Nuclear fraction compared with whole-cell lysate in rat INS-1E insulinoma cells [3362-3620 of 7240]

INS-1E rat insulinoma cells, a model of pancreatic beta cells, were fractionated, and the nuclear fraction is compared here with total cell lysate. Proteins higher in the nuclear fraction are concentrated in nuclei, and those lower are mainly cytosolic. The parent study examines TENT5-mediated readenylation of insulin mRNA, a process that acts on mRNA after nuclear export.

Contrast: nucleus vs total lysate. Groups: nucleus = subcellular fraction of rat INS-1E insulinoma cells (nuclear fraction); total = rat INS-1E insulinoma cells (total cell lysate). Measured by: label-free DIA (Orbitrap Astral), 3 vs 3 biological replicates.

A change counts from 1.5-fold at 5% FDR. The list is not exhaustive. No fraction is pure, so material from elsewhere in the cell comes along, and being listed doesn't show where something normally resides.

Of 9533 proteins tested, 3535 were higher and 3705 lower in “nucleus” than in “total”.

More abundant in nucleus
Zcchc12 (Zinc finger CCHC domain-containing protein 12) [Q5HZA3]: 4.2×, 3/3 agree; Hnf4g (Hepatocyte nuclear factor 4, gamma) [A0A0G2JXJ1]: 4.2×, 3/3 agree; C2cd4b (C2 calcium-dependent domain containing 4B) [A0A8I6A9N9]: 4.2×, 3/3 agree; Nuak2 (NUAK family SNF1-like kinase 2) [Q66HE5]: 4.2×, 3/3 agree; Klhl8 (Kelch-like family member 8) [A0ABK0LYQ9]: 4.2×, 3/3 agree; Egfl7 (Epidermal growth factor-like protein 7) [Q6AZ60]: 4.2×, 3/3 agree; Cep83 (Centrosomal protein of 83 kDa) [Q66H89]: 4.2×, 3/3 agree; Ptp4a3 (Protein tyrosine phosphatase type IVA 3) [B0K032]: 4.1×, 3/3 agree; Tmem47 (Transmembrane protein 47) [D3ZBB3]: 4.1×, 3/3 agree; Nbr1 (NBR1, autophagy cargo receptor) [A0A8I6A311]: 4.1×, 3/3 agree; Kpnb1 (Importin subunit beta-1) [F2Z3Q8]: 4.1×, 3/3 agree.
Jrk (Jrk helix-turn-helix protein) [A7YY82]: 4.1×, 3/3 agree; Msl1 (Male-specific lethal 1 homolog) [D3ZBD0]: 4.1×, 3/3 agree; Clip4 (CAP-GLY domain containing linker protein family, member 4) [A0ABK0M3V3]: 4.1×, 3/3 agree; C4h2orf42 (RGD1306746 protein) [A6IAX1]: 4.1×, 3/3 agree; Lemd3 (Inner nuclear membrane protein Man1) [A0A8I6GK62]: 4.1×, 3/3 agree; Taf5 (Transcription initiation factor TFIID subunit 5) [D3ZH66]: 4.1×, 3/3 agree; Lgi2 (Leucine-rich repeat LGI family, member 2) [B5DF14]: 4.1×, 3/3 agree; Cask (Calcium/calmodulin dependent serine protein kinase) [A0A8I6APQ1]: 4.1×, 3/3 agree; Zfp950l4 (Zinc finger protein 950 like 4) [A0ABK0LTW0]: 4.1×, 3/3 agree; Flnb (Filamin B) [A0A0G2JXT8]: 4.1×, 3/3 agree; Sema3c (Semaphorin-3C) [F7FHT4]: 4.1×, 3/3 agree.
Gnai1 (Guanine nucleotide-binding protein G(i) subunit alpha-1) [P10824]: 4.1×, 3/3 agree; Ppp2r3c (Serine/threonine-protein phosphatase 2A regulatory subunit B'' subunit gamma) [Q6AXZ3]: 4.1×, 3/3 agree; Dbp (D site-binding protein) [P16443]: 4.1×, 3/3 agree; Rab11fip5 (Rab11 family-interacting protein 5) [A0A0G2K1W1]: 4.1×, 3/3 agree; Wdr82 (WD repeat domain 82) [A0A8I6AN51]: 4.1×, 3/3 agree; Snrnp25 (Small nuclear ribonucleoprotein U11/U12 subunit 25) [D3ZE11]: 4.1×, 3/3 agree; Snrpa1 (Small nuclear ribonucleoprotein polypeptide A') [D3ZZR5]: 4.1×, 3/3 agree; Npnt (Nephronectin) [A0A8I5Y706]: 4.1×, 3/3 agree; Map6 (Microtubule-associated protein 6) [Q63560]: 4.1×, 3/3 agree; Hnrnpa3 (Heterogeneous nuclear ribonucleoprotein A3) [Q6URK4]: 4.1×, 3/3 agree; Bcl7c (BAF chromatin remodeling complex subunit BCL7C) [A0A8I5ZYK9]: 4.1×, 3/3 agree.
Farp1 (FERM, ARHGEF and pleckstrin domain-containing protein 1) [F1LYQ8]: 4.1×, 3/3 agree; Zfp74 (Zinc finger protein 569) [M0RDY1]: 4.1×, 3/3 agree; Exosc6 (Exosome complex component MTR3) [D3ZW38]: 4.1×, 3/3 agree; Gtf3c1 (General transcription factor IIIC subunit 1) [F1LNV7]: 4.1×, 3/3 agree; Plrg1 (Pleiotropic regulator 1) [Q9WUC8]: 4.1×, 3/3 agree; Stox2 (Storkhead box 2) [D4A001]: 4.1×, 3/3 agree; Ap2s1 (AP-2 complex subunit sigma) [P62744]: 4.1×, 3/3 agree; Plod1 (Procollagen-lysine,2-oxoglutarate 5-dioxygenase 1) [Q63321]: 4.1×, 3/3 agree; Mtrex (Mtr4 exosome RNA helicase) [A0A8I5Y1Z8]: 4.1×, 3/3 agree; Zfp157 (Zinc finger protein 157) [A0A8I6AIG3]: 4.1×, 3/3 agree; Zfp142 (Zinc finger protein 142) [A0A0G2JVD5]: 4.1×, 3/3 agree.
Zfp618 (Zinc finger protein 618) [A0ABK0LWF5]: 4.1×, 3/3 agree; Spata6 (Spermatogenesis-associated protein 6) [Q99MU5]: 4.1×, 3/3 agree; Isg20l2 (Interferon-stimulated 20 kDa exonuclease-like 2) [Q6AXU3]: 4.1×, 3/3 agree; Orc3 (Origin recognition complex subunit 3) [Q4R180]: 4.1×, 3/3 agree; Magi1 (Membrane associated guanylate kinase, WW and PDZ domain containing 1) [A0ABK0L9K4]: 4.1×, 3/3 agree; Hoxc6 (Homeo box C6) [G3V841]: 4.1×, 3/3 agree; Kdm1a (Lysine-specific histone demethylase 1A) [A0A8I6G2K8]: 4.1×, 3/3 agree; Rcor2 (REST corepressor 2) [A0A8L2UQT1]: 4.1×, 3/3 agree; Pno1 (RNA-binding protein PNO1) [Q6VBQ8]: 4.1×, 3/3 agree; Rpl17 (Large ribosomal subunit protein uL22) [P24049]: 4.1×, 3/3 agree; Arhgap32 (Rho GTPase activating protein 32) [A0A8I6GIC6]: 4.1×, 3/3 agree.
Plgrkt (Plasminogen receptor (KT)) [D4ACN8]: 4.1×, 3/3 agree; Numa1 (Nuclear mitotic apparatus protein 1) [F1LW91]: 4.1×, 3/3 agree; Gnai2 (Guanine nucleotide-binding protein G(i) subunit alpha-2) [P04897]: 4.1×, 3/3 agree; Exd2 (Exonuclease 3'-5' domain containing 2) [F7FEI8]: 4.1×, 3/3 agree; Myadm (Myeloid-associated differentiation marker) [Q6VBQ5]: 4.1×, 3/3 agree; B9d2 (B9 domain-containing protein 2) [P0C5J3]: 4×, 3/3 agree; Rrp12 (Ribosomal RNA processing 12) [M0R3M8]: 4×, 3/3 agree; Phc3 (Polyhomeotic homolog 3) [D3ZS50]: 4×, 3/3 agree; Itsn1 (Intersectin-1) [Q9WVE9]: 4×, 3/3 agree; Neil1 (DNA-(apurinic or apyrimidinic site) lyase) [F7ESG0]: 4×, 3/3 agree; Ice1 (Interactor of little elongation complex ELL subunit 1) [A0A8I6AEG0]: 4×, 3/3 agree.
Slu7 (Pre-mRNA-splicing factor SLU7) [Q80ZG5]: 4×, 3/3 agree; Cox7b (Cytochrome c oxidase subunit 7B, mitochondrial) [P80431]: 4×, 3/3 agree; Sh3yl1 (SH3 domain-containing YSC84-like protein 1) [B0BNA1]: 4×, 3/3 agree; Spin1 (Spindlin-1-like) [A0A8I6ALN2]: 4×, 3/3 agree; Lmtk2 (Serine/threonine-protein kinase LMTK2) [D3ZBH5]: 4×, 3/3 agree; Zfp869 (Zinc finger protein 869) [D3ZKK4]: 4×, 3/3 agree; Vwa2 (von Willebrand factor A domain containing 2) [A0ABK0LED2]: 4×, 3/3 agree; Ndel1 (Nuclear distribution protein nudE-like 1) [Q78PB6]: 4×, 3/3 agree; Zbtb20 (Zinc finger and BTB domain containing 20) [D4A1U1]: 4×, 3/3 agree; Akap1 (A-kinase anchoring protein 1) [D4A9M6]: 4×, 3/3 agree; Zfp717 (Zinc finger protein 717) [F1M829]: 4×, 3/3 agree.
Rita1 (RBPJ-interacting and tubulin-associated protein 1) [Q2KJ10]: 4×, 3/3 agree; Rap2c (Ras-related protein Rap-2) [D3ZK56]: 4×, 3/3 agree; Gtf3c5 (General transcription factor 3C polypeptide 5) [A1L1K6]: 4×, 3/3 agree; Edn1 (Endothelin-1) [P22388]: 4×, 3/3 agree; Stra6l (Hypothetical LOC298077) [A6IJA5]: 4×, 3/3 agree; Cyc1 (Cytochrome c-1) [D3ZFQ8]: 4×, 3/3 agree; Ddx18 (ATP-dependent RNA helicase) [Q5XHY0]: 4×, 3/3 agree; Ndufa5 (NADH dehydrogenase [ubiquinone] 1 alpha subcomplex subunit 5) [Q63362]: 4×, 3/3 agree; Slc25a5 (ADP/ATP translocase 2) [Q09073]: 4×, 3/3 agree; Lrch2 (Leucine rich repeats and calponin homology domain containing 2) [A0ABK0L7Y2]: 4×, 3/3 agree; Fiz1 (FLT3-interacting zinc finger 1) [A0ABK0L120]: 4×, 3/3 agree.
Dpf3 (Double PHD fingers 3) [A0A8I6AL27]: 4×, 3/3 agree; Pprc1 (PPARG related coactivator 1) [A0ABK0LSG5]: 4×, 3/3 agree; Slc25a11 (Mitochondrial 2-oxoglutarate/malate carrier protein) [G3V6H5]: 4×, 3/3 agree; Etl4 (Enhancer trap locus 4) [A0A8I6GEH8]: 4×, 3/3 agree; Mpp2 (MAGUK p55 subfamily member 2) [D3ZAA9]: 4×, 3/3 agree; Dnajc10 (DnaJ homolog subfamily C member 10) [Q498R3]: 4×, 3/3 agree; Pde4dip (Phosphodiesterase 4D interacting protein) [A0A8I6APT7]: 4×, 3/3 agree; Tp53bp2 (Tumor protein p53 binding protein, 2) [F1M5H6]: 4×, 3/3 agree; Sin3a (Paired amphipathic helix protein Sin3a) [D3ZBP2]: 4×, 3/3 agree; Jakmip2 (Janus kinase and microtubule interacting protein 2) [A0ABK0LSJ7]: 4×, 3/3 agree; Dnajc30 (DnaJ homolog subfamily C member 30, mitochondrial) [A6J0F1]: 4×, 3/3 agree.
Pwwp3a (PWWP domain-containing DNA repair factor 3A) [B1H224]: 4×, 3/3 agree; Ntn1 (Netrin-1) [A0ABK0LVE9]: 4×, 3/3 agree; Steep1 (STING ER exit protein) [D4A067]: 4×, 3/3 agree; Ppp1cc (Serine/threonine-protein phosphatase PP1-gamma catalytic subunit) [P63088]: 4×, 3/3 agree; Edc4 (Enhancer of mRNA-decapping protein 4) [Q3ZAV8]: 4×, 3/3 agree; Hnrnpll (Heterogeneous nuclear ribonucleoprotein L-like) [A0ABK0M262]: 4×, 3/3 agree; Usp51 (Ubiquitin carboxyl-terminal hydrolase) [D3ZUR6]: 4×, 3/3 agree; Exosc3 (Ribosomal RNA-processing protein 40) [D3ZT51]: 4×, 3/3 agree; Rapgef5 (Rap guanine nucleotide exchange factor 5) [A0A8I6A853]: 4×, 3/3 agree; Mphosph9 (M-phase phosphoprotein 9) [A0A8I6A131]: 4×, 3/3 agree; Khdrbs2 (KH domain-containing, RNA-binding, signal transduction-associated protein 2) [Q920F3]: 3.9×, 3/3 agree.
Slc25a20 (Mitochondrial carnitine/acylcarnitine carrier protein) [P97521]: 3.9×, 3/3 agree; Ninl (Ninein-like protein) [A0A8I6A2X1]: 3.9×, 2/2 agree; Rprd1b (Regulation of nuclear pre-mRNA domain-containing protein) [B5DEK0]: 3.9×, 3/3 agree; Fstl4 (Follistatin-like 4) [A0A8I5ZYD0]: 3.9×, 3/3 agree; Znf709l (Zinc finger protein 709 like) [A0ABK0M468]: 3.9×, 3/3 agree; Mios (Meiosis regulator for oocyte development) [D3Z9C0]: 3.9×, 3/3 agree; Taf6 (Transcription initiation factor TFIID subunit 6) [Q63801]: 3.9×, 3/3 agree; Sowahb (Sosondowah ankyrin repeat domain family member B) [A0ABK0LBQ6]: 3.9×, 3/3 agree; Net1 (Neuroepithelial cell transforming 1) [A0ABK0L1F0]: 3.9×, 3/3 agree; Cep290 (Centrosomal protein 290) [A0A0G2K929]: 3.9×, 3/3 agree; Grwd1 (Glutamate-rich WD repeat-containing protein 1) [Q5XI13]: 3.9×, 3/3 agree.
Fancc (Fanconi anemia group C protein homolog) [O35870]: 3.9×, 3/3 agree; Ddx47 (RNA helicase) [A0A8I5ZKX7]: 3.9×, 3/3 agree; Exosc1 (Exosome complex component CSL4) [M0RDC9]: 3.9×, 3/3 agree; Fjx1 (Four-jointed box kinase 1) [D4AB25]: 3.9×, 3/3 agree; Ints3 (Integrator complex subunit 3) [D3ZUT9]: 3.9×, 3/3 agree; Zfp94 (Zinc finger protein 94) [A0A0G2K4M5]: 3.9×, 3/3 agree; Tmpo (Solute carrier family 25 member 3) [A0A8I6AFR4]: 3.9×, 3/3 agree; Zcchc8 (Zinc finger CCHC domain-containing protein 8) [D3ZUL8]: 3.9×, 3/3 agree.

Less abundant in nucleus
Ift27 (Intraflagellar transport 27) [A0A8I5ZYK4]: 3.6×, 3/3 agree; Grb7 (Growth factor receptor-bound protein 7) [Q9QZC5]: 3.6×, 3/3 agree; Ears2 (Nondiscriminating glutamyl-tRNA synthetase EARS2, mitochondrial) [M0RAI4]: 3.6×, 3/3 agree; Map1a (Microtubule-associated protein 1A) [A0A0G2K5C6]: 3.6×, 3/3 agree; Fbxo3 (F-box only protein 3) [D4ABP9]: 3.6×, 3/3 agree; Ark2n (Arkadia (RNF111) N-terminal like PKA signaling regulator 2N) [A0A8I6GF24]: 3.6×, 3/3 agree; Tdrd7 (Tudor domain-containing protein 7) [Q9R1R4]: 3.6×, 3/3 agree; Dennd1b (DENN domain containing 1B) [A0ABK0L7E9]: 3.6×, 2/2 agree; Tsen34 (tRNA-splicing endonuclease subunit Sen34) [A0ABK0L8H2]: 3.6×, 3/3 agree; Ccdc186 (Ccdc186) [A0ABZ3NNW6]: 3.6×, 3/3 agree; Ppp1r37 (Protein phosphatase 1 regulatory subunit 37) [B2RYF1]: 3.6×, 3/3 agree; Rapgef2 (Rap guanine nucleotide exchange factor 2) [A0ABK0LJJ5]: 3.6×, 3/3 agree; Cpox (Oxygen-dependent coproporphyrinogen-III oxidase, mitochondrial) [Q3B7D0]: 3.6×, 3/3 agree; Ccdc167 (Coiled-coil domain-containing protein 167) [A0ABK0M027]: 3.6×, 3/3 agree; Hectd3 (E3 ubiquitin-protein ligase HECTD3) [F1LVZ9]: 3.6×, 3/3 agree; Grn (Granulin precursor) [A0ABK0LYC5]: 3.6×, 3/3 agree; Uchl5 (Ubiquitin carboxyl-terminal hydrolase) [A0ABK0LG34]: 3.6×, 3/3 agree.
Dcaf15 (DDB1 and CUL4 associated factor 15) [D3ZFW6]: 3.6×, 2/2 agree; Tbc1d10a (TBC1 domain family, member 10a) [Q587K3]: 3.6×, 3/3 agree; Vat1 (Synaptic vesicle membrane protein VAT-1 homolog) [Q3MIE4]: 3.6×, 3/3 agree; Fam98c (Family with sequence similarity 98, member C) [F1LQ27]: 3.6×, 3/3 agree; Ak2 (Adenylate kinase 2, mitochondrial) [A0A0G2JSG6]: 3.6×, 3/3 agree; Fahd2a (Oxaloacetate tautomerase Fahd2a, mitochondrial) [B2RYW9]: 3.6×, 3/3 agree; Pllp (Plasmolipin) [P47987]: 3.6×, 3/3 agree; Mob4 (MOB-like protein phocein) [Q9QYW3]: 3.6×, 3/3 agree; Nfkb1 (Nuclear factor NF-kappa-B p105 subunit) [Q63369]: 3.6×, 3/3 agree; Eif2a (Eukaryotic translation initiation factor 2A) [D3ZUV3]: 3.6×, 3/3 agree; Cog8 (Conserved oligomeric Golgi complex subunit 8) [A6IYY7]: 3.6×, 3/3 agree; Iba57 (Iron-sulfur cluster assembly factor IBA57, mitochondrial) [D4ADG2]: 3.6×, 3/3 agree; Abhd11 (sn-1-specific diacylglycerol lipase ABHD11) [D3ZXK4]: 3.6×, 3/3 agree; Get3 (ATPase Get3) [G3V9T7]: 3.6×, 3/3 agree; Srp14 (Signal recognition particle 14 kDa protein) [A0A8I5Y6U5]: 3.6×, 3/3 agree; Cfap36 (Cilia- and flagella-associated protein 36) [Q4V8E4]: 3.6×, 2/2 agree; Gphn (Gephyrin) [Q03555]: 3.6×, 3/3 agree.
Pak3 (Serine/threonine-protein kinase PAK 3) [Q62829]: 3.6×, 3/3 agree; Osbpl2 (Oxysterol-binding protein) [A0ABZ3NNC2]: 3.5×, 3/3 agree; Prdx4 (Peroxiredoxin-4) [Q9Z0V5]: 3.5×, 3/3 agree; Tsen54 (tRNA splicing endonuclease subunit 54) [A0A8I6AEJ0]: 3.5×, 3/3 agree; Washc4 (WASH complex subunit 4) [D4A7I6]: 3.5×, 3/3 agree; Cmpk2 (Cytidine/uridine monophosphate kinase 2) [D3ZC63]: 3.5×, 3/3 agree; Snx18 (Sorting nexin) [D3ZZ38]: 3.5×, 3/3 agree; Dhx32 (Putative pre-mRNA-splicing factor ATP-dependent RNA helicase DHX32) [D3ZGJ0]: 3.5×, 3/3 agree; Jpt2 (Jupiter microtubule associated homolog 2) [Q5BK20]: 3.5×, 3/3 agree; Hps4 (HPS4, biogenesis of lysosomal organelles complex 3 subunit 2) [A0ABK0M6A8]: 3.5×, 3/3 agree; Eif2d (Eukaryotic translation initiation factor 2D) [Q5PPG7]: 3.5×, 3/3 agree; Spag9 (C-Jun-amino-terminal kinase-interacting protein 4) [A0A8I5ZJK4]: 3.5×, 3/3 agree; Engase (mannosyl-glycoprotein endo-beta-N-acetylglucosaminidase) [D4AE03]: 3.5×, 3/3 agree; Mydgf (Myeloid-derived growth factor) [A0A8I5ZTQ0]: 3.5×, 3/3 agree; Socs2 (Suppressor of cytokine signaling 2) [A0ABK0LGH1]: 3.5×, 3/3 agree; Dstyk (Dual serine/threonine and tyrosine protein kinase) [Q6XUX2]: 3.5×, 3/3 agree; Psme4 (Proteasome activator complex subunit 4) [A0A0G2K9R9]: 3.5×, 3/3 agree.
Commd6 (COMM domain-containing protein 6) [D4A8E7]: 3.5×, 3/3 agree; Riok2 (Serine/threonine-protein kinase RIO2) [A6KB61]: 3.5×, 3/3 agree; Kgd4 (Alpha-ketoglutarate dehydrogenase subunit 4) [A0A8I6AK02]: 3.5×, 3/3 agree; Pcmt1 (Protein-L-isoaspartate(D-aspartate) O-methyltransferase) [P22062]: 3.5×, 3/3 agree; Elmo3 (Engulfment and cell motility protein 3) [Q499U2]: 3.5×, 3/3 agree; Pofut1 (GDP-fucose protein O-fucosyltransferase 1) [Q6EV70]: 3.5×, 3/3 agree; Pafah1b1 (Platelet-activating factor acetylhydrolase IB subunit alpha) [P63004]: 3.5×, 3/3 agree; Med30 (Mediator of RNA polymerase II transcription subunit 30) [A0A0G2JWW8]: 3.5×, 3/3 agree; Zpr1 (Zinc finger protein ZPR1) [D3ZWN1]: 3.5×, 2/2 agree; Pcbd1 (Pterin-4-alpha-carbinolamine dehydratase) [P61459]: 3.5×, 3/3 agree; Tgm2 (Protein-glutamine gamma-glutamyltransferase 2) [Q9WVJ6]: 3.5×, 3/3 agree; Bltp3a (Bridge-like lipid transfer protein family member 3A) [A0A8I5ZTR4]: 3.5×, 3/3 agree; Cdk20 (Cyclin-dependent kinase 20) [Q4KM34]: 3.5×, 2/2 agree; Rufy2 (RUN and FYVE domain containing 2) [D3ZSW9]: 3.5×, 3/3 agree; Nmt1 (Glycylpeptide N-tetradecanoyltransferase 1) [Q8K1Q0]: 3.5×, 3/3 agree; Map3k4 (Mitogen-activated protein kinase kinase kinase 4) [A0A8I5ZUS1]: 3.5×, 3/3 agree; Prps1l3 (Ribose-phosphate pyrophosphokinase 1) [A0A0G2JSV3]: 3.5×, 3/3 agree.
Gpsm1 (G-protein-signaling modulator 1) [Q9R080]: 3.5×, 3/3 agree; Cul2 (Cullin 2) [D4A0H4]: 3.5×, 3/3 agree; Sft2d3 (Vesicle transport protein) [D3ZV26]: 3.5×, 3/3 agree; Ero1b (Endoplasmic reticulum oxidoreductase 1 beta) [A0A0G2KAP1]: 3.5×, 3/3 agree; Aldh6a1 (Methylmalonate-semialdehyde/malonate-semialdehyde dehydrogenase [acylating], mitochondrial) [Q02253]: 3.4×, 3/3 agree; Gprasp2 (G protein-coupled receptor associated sorting protein 2) [D4A542]: 3.4×, 3/3 agree; Gmip (Gem-interacting protein) [D3ZA46]: 3.4×, 3/3 agree; Ltv1 (Protein LTV1 homolog) [Q68FR7]: 3.4×, 3/3 agree; Riok3 (Serine/threonine-protein kinase RIO3) [D3ZND9]: 3.4×, 3/3 agree; Eola2 (Endothelium and lymphocyte associated ASCH domain 2) [D3ZPT1]: 3.4×, 3/3 agree; Sdhaf1 (Succinate dehydrogenase assembly factor 1, mitochondrial) [B0K036]: 3.4×, 3/3 agree; Slc35f5 (Solute carrier family 35 member F5) [A0A8I6ANK8]: 3.4×, 3/3 agree; Vac14 (Protein VAC14 homolog) [Q80W92]: 3.4×, 3/3 agree; Zc3h15 (Zinc finger CCCH domain-containing protein 15) [Q6U6G5]: 3.4×, 3/3 agree; Aldh5a1 (Succinate-semialdehyde dehydrogenase, mitochondrial) [A0A8I5ZLJ2]: 3.4×, 3/3 agree; Cog6 (Conserved oligomeric Golgi complex subunit 6) [Q68FP9]: 3.4×, 3/3 agree; Sdhc (Succinate dehydrogenase cytochrome b560 subunit, mitochondrial) [Q641Z9]: 3.4×, 3/3 agree.
Wbp2 (WW domain binding protein 2) [A0A8I6A940]: 3.4×, 3/3 agree; Zhx3 (Zinc fingers and homeoboxes protein 3) [A0A0G2K4X5]: 3.4×, 3/3 agree; Bcas3 (BCAS3 microtubule associated cell migration factor) [A0A8I6A420]: 3.4×, 3/3 agree; Coa8 (Cytochrome c oxidase assembly factor 8) [Q32Q90]: 3.4×, 3/3 agree; Klc4 (Kinesin light chain 4) [Q5PQM2]: 3.4×, 3/3 agree; Carmil1 (Capping protein regulator and myosin 1 linker 1) [A0A8I6AJW0]: 3.4×, 3/3 agree; Bub1 (Mitotic checkpoint serine/threonine-protein kinase BUB1) [D4A5D3]: 3.4×, 2/2 agree; Etfa (Electron transfer flavoprotein subunit alpha, mitochondrial) [P13803]: 3.4×, 3/3 agree; Laptm4a (Lysosomal-associated transmembrane protein 4A) [A0A0G2KAV0]: 3.4×, 2/2 agree; Ankrd54 (Ankyrin repeat domain-containing protein 54) [Q566C8]: 3.4×, 3/3 agree; Nln (Neurolysin, mitochondrial) [A0A0G2JSY3]: 3.4×, 3/3 agree; Mex3d (Mex-3 RNA binding family member D) [F1M5V7]: 3.4×, 3/3 agree; Idh3B (Isocitrate dehydrogenase [NAD] subunit beta, mitochondrial) [Q68FX0]: 3.4×, 3/3 agree; Tsg101 (Tumor susceptibility gene 101 protein) [Q6IRE4]: 3.4×, 3/3 agree; Zmiz1 (Zinc finger, MIZ-type containing 1) [A0A8I5ZU59]: 3.4×, 3/3 agree; Cnih2 (Protein cornichon homolog 2) [Q5BJU5]: 3.4×, 2/2 agree; Arf5 (ADP-ribosylation factor 5) [P84083]: 3.4×, 3/3 agree.
Pxk (PX domain-containing protein kinase-like protein) [Q4FZZ1]: 3.4×, 3/3 agree; Ncapg (Non-SMC condensin I complex, subunit G) [D3ZD72]: 3.4×, 3/3 agree; Fmc1 (Protein FMC1 homolog) [Q4G012]: 3.4×, 3/3 agree; Hscb (Iron-sulfur cluster co-chaperone protein HscB) [D3ZME7]: 3.4×, 3/3 agree; Arl5a (ADP-ribosylation factor-like protein 5A) [P51646]: 3.4×, 3/3 agree; Rtf1 (RNA polymerase-associated protein RTF1 homolog) [A0A8I6AGX2]: 3.4×, 3/3 agree; Gcc2 (GRIP and coiled-coil domain-containing protein 2) [D3ZZL9]: 3.3×, 3/3 agree; Heatr6 (HEAT repeat-containing protein 6) [A1EC95]: 3.3×, 3/3 agree; Ap3m2 (AP-3 complex subunit mu-2) [P53678]: 3.3×, 3/3 agree; Skic2 (SKI2 subunit of superkiller complex) [A0ABK0KVJ4]: 3.3×, 3/3 agree; Rhpn2 (Rhophilin-2) [D4A8N7]: 3.3×, 3/3 agree; Elovl1 (Elongation of very long chain fatty acids protein 1) [A0A1B0GWP1]: 3.3×, 3/3 agree; Ggh (Gamma-glutamyl hydrolase) [Q62867]: 3.3×, 3/3 agree; Elf2 (E74 like ETS transcription factor 2) [Q5XIS3]: 3.3×, 3/3 agree; Cd63 (CD63 antigen) [P28648]: 3.3×, 3/3 agree; Timm13 (Mitochondrial import inner membrane translocase subunit Tim13) [P62076]: 3.3×, 3/3 agree; Xpo5 (Exportin-5) [A0A8I6AKL8]: 3.3×, 3/3 agree.
Arsb (Arylsulfatase B) [P50430]: 3.3×, 3/3 agree; Ppt1 (Palmitoyl-protein thioesterase 1) [P45479]: 3.3×, 3/3 agree; Eci2 (Enoyl-CoA delta isomerase 2) [Q5XIC0]: 3.3×, 3/3 agree; Washc5 (WASH complex subunit 5) [F1M1B3]: 3.3×, 3/3 agree; Dpm3 (Dolichol-phosphate mannosyltransferase subunit 3) [D3ZIJ5]: 3.3×, 3/3 agree; Ckap5 (Cytoskeleton-associated protein 5) [A0A8I6ALB1]: 3.3×, 3/3 agree; Nedd8 (Ubiquitin-like protein NEDD8) [Q71UE8]: 3.3×, 3/3 agree; Scamp2 (Secretory carrier-associated membrane protein) [A0A8I6GL39]: 3.3×, 3/3 agree; Urgcp (Upregulator of cell proliferation) [A0ABK0LFL2]: 3.3×, 2/2 agree; Efcab14 (EF-hand calcium binding domain 14) [A0A8I5ZXN8]: 3.3×, 3/3 agree; Hmox2 (Heme oxygenase 2) [P23711]: 3.3×, 3/3 agree.